# Gdap1l1 (Ganglioside-induced differentiation-associated protein 1-like 1) in Mus musculus [Q8VE33]

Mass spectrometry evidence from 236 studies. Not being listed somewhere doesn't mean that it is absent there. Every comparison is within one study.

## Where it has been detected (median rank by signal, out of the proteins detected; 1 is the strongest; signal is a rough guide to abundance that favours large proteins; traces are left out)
- hippocampal neurons [rank 660 of 7300 (2 studies, 380 to 940)]
- primary neurons [rank 780 of 9200 (1 study)]
- mixed forebrain culture [rank 480 of 3300 (1 study)]
- cultured hippocampal neurons [rank 570 of 4400 (1 study)]
- brainstem [rank 750 of 5000 (2 studies, 730 to 770)]
- corpus callosum [rank 800 of 5100 (2 studies, 760 to 840)]
- frontal cortex [rank 740 of 4200 (3 studies, 660 to 790)]
- hypothalamus [rank 720 of 3900 (9 studies, middle half 690 to 1200)]
- hippocampal graft (Homo sapiens with Mus musculus) [rank 1100 of 7600 (1 study)]
- Purkinje cells [rank 660 of 2600 (1 study)]
- cerebellum [rank 780 of 3600 (11 studies, middle half 640 to 1100)]
- hippocampus [rank 840 of 4100 (47 studies, middle half 730 to 1200)]
- cerebral cortex [rank 910 of 4500 (15 studies, middle half 750 to 1400)]
- cortex [rank 700 of 2500 (5 studies, 280 to 1100)]
- striatum [rank 1000 of 5100 (9 studies, middle half 830 to 1100)]
- brain [rank 950 of 4400 (45 studies, middle half 740 to 1400)]
- cortical cultures (Mus musculus with Human alphaherpesvirus 1) [rank 920 of 4100 (1 study)]
- cortical neurons [rank 1100 of 5200 (8 studies, middle half 990 to 1300)]
- dentate gyrus [rank 910 of 3800 (2 studies, 770 to 1100)]
- cortico-hippocampal neurons [rank 950 of 3800 (1 study)]
- cortical neurons (Mus musculus with West Nile virus) [rank 1100 of 4800 (1 study)]
- medial prefrontal cortex [rank 790 of 2400 (1 study)]
- cortical cultures [rank 1100 of 4200 (1 study)]
- olfactory bulb [rank 1000 of 3600 (3 studies, 760 to 1300)]
- ventral tegmental area [rank 960 of 3200 (1 study)]
- dorsal root ganglion [rank 1600 of 8800 (2 studies, 1500 to 1700)]
- spinal cord [rank 990 of 3400 (4 studies, 900 to 1200)]
- hippocampal CA pyramidal cell layer [rank 1100 of 3800 (1 study)]
- prefrontal cortex [rank 1300 of 5600 (4 studies, 930 to 1600)]
- dentate gyrus granule cell layer [rank 1100 of 3700 (1 study)]
- Neuro-2a cells [rank 1500 of 6900 (3 studies, 660 to 3000)]
- nucleus accumbens [rank 760 of 1700 (4 studies, 660 to 860)]
- pancreatic islets [rank 1500 of 5900 (5 studies, 930 to 1800)]
- thalamus [rank 1400 of 5200 (2 studies, 890 to 2000)]
- cortical projection neurons [rank 780 of 1400 (1 study)]
- embryonic cerebral cortex [rank 1700 of 6200 (2 studies, 1600 to 1700)]
- lung tumor [rank 1400 of 4400 (1 study)]
- medial forebrain bundle [rank 850 of 1500 (1 study)]
- sciatic nerve [rank 1900 of 6700 (4 studies, 1300 to 2500)]
- ventral mesencephalon [rank 880 of 1500 (1 study)]
- midbrain [rank 1700 of 5100 (1 study)]
- inhibitory forebrain neurons [rank 1400 of 3800 (1 study)]
- suprachiasmatic nucleus [rank 910 of 1500 (1 study)]
- caudate putamen [rank 960 of 1500 (1 study)]
- motor cortex [rank 1100 of 2100 (1 study)]
- neuroblastoma tumor [rank 2400 of 8200 (2 studies, 2400 to 2500)]
- neural retina [rank 2100 of 6200 (2 studies, 2100 to 2200)]
- retina [rank 1900 of 4800 (7 studies, 1800 to 2400)]
- hippocampal slice culture [rank 1200 of 1800 (1 study)]
- MIN6 cells [rank 2100 of 5600 (2 studies, 910 to 3300)]
- peripheral nerve [rank 1700 of 2900 (1 study)]
- forebrain excitatory neurons [rank 2400 of 4700 (1 study)]
- neural progenitor cells [rank 2400 of 4300 (2 studies, 1400 to 3500)]
- circle of Willis [rank 2400 of 4000 (1 study)]
- forebrain [rank 2800 of 4700 (2 studies, 1000 to 4500)]
- muscle [rank 2400 of 3500 (1 study)]
- embryo head [rank 3800 of 7400 (1 study)]
- BV-2 cells [rank 4000 of 8100 (1 study)]
- brain endothelial cells [rank 4300 of 7200 (1 study)]
- NSC-34 cells [rank 4300 of 6300 (1 study)]

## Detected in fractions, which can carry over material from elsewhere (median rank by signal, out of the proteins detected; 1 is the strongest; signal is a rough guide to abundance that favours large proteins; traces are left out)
- cortical neuron neurites, neurites [rank 260 of 4500 (1 study)]
- prefrontal cortex, synaptic membranes [rank 280 of 3100 (1 study)]
- inferior colliculus, synaptosome-enriched P2 fraction [rank 360 of 4700 (1 study)]
- hippocampus, synaptic membranes [rank 370 of 2900 (1 study)]
- cortical neuron soma, soma [rank 550 of 5800 (1 study)]
- cerebellum, synaptic membranes [rank 440 of 3000 (1 study)]
- brain, mitochondria [rank 400 of 2400 (3 studies, 230 to 670)]
- striatum, synaptic membranes [rank 440 of 2700 (2 studies, 370 to 510)]
- cerebral cortex, synaptosomes [rank 690 of 6400 (2 studies, 630 to 750)]
- brain and spinal cord, myelin [rank 600 of 4400 (1 study)]
- brain, synaptic vesicles [rank 510 of 3100 (1 study)]
- striatum, synaptic mitochondria [rank 300 of 1000 (1 study)]
- brain, membranes [rank 620 of 3900 (3 studies, 420 to 890)]
- brain, synaptoneurosomes [rank 650 of 4300 (1 study)]
- synaptosomes [rank 550 of 3000 (1 study)]
- striatum, synaptosomes [rank 900 of 7800 (1 study)]
- hippocampus, FACS-sorted mossy fiber synaptosomes [rank 520 of 2400 (1 study)]
- hippocampus, synaptosomes [rank 680 of 3900 (6 studies, 410 to 720)]
- cerebral cortex, cytosol [rank 1000 of 8200 (1 study)]
- hippocampus, cytosol [rank 1000 of 7800 (1 study)]
- hippocampus, P2 membrane fraction [rank 640 of 2900 (1 study)]
- striatum synaptosomes, synaptosomes [rank 610 of 2500 (1 study)]
- cortical cultures, culture medium (Mus musculus with Human alphaherpesvirus 1) [rank 650 of 2600 (1 study)]
- frontal cortex, synaptosomes [rank 790 of 3100 (1 study)]
- cerebral cortex, synaptoneurosomes [rank 1300 of 5500 (2 studies, 430 to 2200)]

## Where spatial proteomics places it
- mitochondrion [cortical neurons]

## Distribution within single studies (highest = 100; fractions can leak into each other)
- brain 100, liver 37, kidney 30
- BV-2 cells 100, microglia 5
- brain 100, liver 30, kidney 29
- brain 100, large intestine 3, stomach 2
- dorsal spinal cord 100, sciatic nerve 37, dorsal root ganglion 25, paw skin 2
- fractions of neural stem cells: cytosol 100, whole 80, nucleus 28

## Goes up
- 72 h of epiblast-like cell induction vs untreated, in mouse embryonic stem cells (E14TG2a) differentiated towards epiblast-like cells: quantified only in 72 h (n=4)
- 48 h vs 0 h, in mouse embryonic stem cell-derived gastruloids: 2.4× (n=3)
- 72 h vs 0 h, in mouse embryonic stem cell-derived gastruloids: 2.5× (n=3)
- 96 h vs 0 h, in mouse embryonic stem cell-derived gastruloids: quantified only in 96 h (n=3)
- E15.5 vs E14, in neocortex lysate of CD-1 mice: 2.4× (n=3)
- 14-week-old vs 4-week-old females, in sciatic nerve of C57BL/6J mice: 1.6× (n=3)

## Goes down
- heterozygous Chchd10 mutant knock-in vs wild type, in heart tissue of mice: 1.4× (n=4)

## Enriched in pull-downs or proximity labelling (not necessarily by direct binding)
- TBK1 pull-down vs GFP alone, in affinity pull-downs from cultured mouse cells: 2.3× (n=8)
- Advillin-Cre TurboID vs Cre-negative control, both given biotin water, in streptavidin pull-downs from L3-L5 dorsal root ganglia of adult mice fed biotin water: 7.5× (n=8)

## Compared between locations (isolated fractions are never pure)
- brain capillary fraction vs whole brain lysate, in Mus musculus: 11× lower (n=4)
- isolated brain endothelial cells vs full brain tissue, in Mus musculus: 14× lower (n=4)
- GFP-positive interneurons vs GFP-negative cells, both from sham mice, in Mus musculus: 2.3× higher (n=6)
- dorsal spinal cord vs dorsal root ganglia, in Mus musculus: 4× higher (n=6)
- kidney vs brain, in Mus musculus: 3.3× lower (n=2)
- kidney vs brain, in Mus musculus: 3.5× lower (n=2)
- liver vs brain, in Mus musculus: 2.7× lower (n=2)
- liver vs brain, in Mus musculus: 3.4× lower (n=2)
- nucleus vs whole cell input, in mouse neural stem cells: 2.6× lower (n=4)
- nucleus vs cytosol, in mouse neural stem cells: 3.3× lower (n=4)

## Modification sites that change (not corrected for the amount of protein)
- S207 phosphorylation (Q8VE33): high KCl (56 mM, 5 min) vs low KCl (5.6 mM, 5 min), in cultured hippocampal neurons from mouse embryos (DIV21): 2.6× higher (n=4)
- S207 phosphorylation (Q8VE33): pilocarpine-induced status epilepticus vs mock treatment, both 4 h after, diazepam given to both, in hippocampus of adult male C57BL/6N mice: 1.4× higher (n=4)